== Drosophila melanogaster Dmel\CG3868 – Uncharacterized protein ==

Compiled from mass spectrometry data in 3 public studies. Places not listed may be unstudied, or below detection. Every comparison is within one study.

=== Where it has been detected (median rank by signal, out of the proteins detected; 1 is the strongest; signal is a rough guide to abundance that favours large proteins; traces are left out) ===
prepupa  #4700 of 6900 (1 study)

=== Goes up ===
dissected guts of adult male Drosophila melanogaster | P. entomophila infection (6 h) vs uninfected | quantified only in male 6 h infected (n=5)
dissected guts of adult male Drosophila melanogaster | P. entomophila infection (16 h) vs uninfected | quantified only in male 16 h infected (n=5)
dissected guts of adult female Drosophila melanogaster | P. entomophila infection (16 h) vs uninfected | quantified only in female 16 h infected (n=5)
whole third instar Drosophila melanogaster larvae | POLγ exonuclease-deficient mtDNA mutator vs tamas wild-type control | 1.8× (n=4)
whole third instar Drosophila melanogaster larvae | heterozygous dilp1 mutation vs mtDNA mutator alone | 1.6× (n=4)
Drosophila melanogaster prepupae | Lsp2 knockdown vs control | 5× (n=6)